Title: Gallus gallus HMGB1 (High mobility group protein B1)

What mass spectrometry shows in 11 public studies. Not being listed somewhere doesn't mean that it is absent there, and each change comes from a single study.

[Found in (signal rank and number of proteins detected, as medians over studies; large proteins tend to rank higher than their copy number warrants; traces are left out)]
DT40 cells; rank 140 of 5100 (2 studies, 67 to 210)
DF-1 cells (Gallus gallus with Infectious bursal disease virus); rank 160 of 2900 (1 study)
DF-1 cells; rank 200 of 2800 (1 study)
bursa of Fabricius (Gallus gallus with Reticuloendotheliosis virus); rank 370 of 5600 (1 study)
midbrain; rank 590 of 5800 (1 study)
breast muscle; rank 410 of 1300 (1 study)
brain; rank 970 of 6300 (1 study)
liver; rank 780 of 3300 (2 studies, 750 to 820)
skeletal muscle; rank 450 of 1000 (1 study)
embryonic fibroblasts; rank 1000 of 2300 (1 study)

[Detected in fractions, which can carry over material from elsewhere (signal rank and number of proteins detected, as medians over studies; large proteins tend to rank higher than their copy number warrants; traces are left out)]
DT40 cells, chromatin; rank 46 of 4200 (1 study)

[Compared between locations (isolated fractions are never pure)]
migrasomes (collagen) vs cell body, in Gallus gallus embryo cells: 1.5-fold lower (n=3)
migrasomes (trypsin) vs cell body, in Gallus gallus embryo cells: 1.7-fold lower (n=2)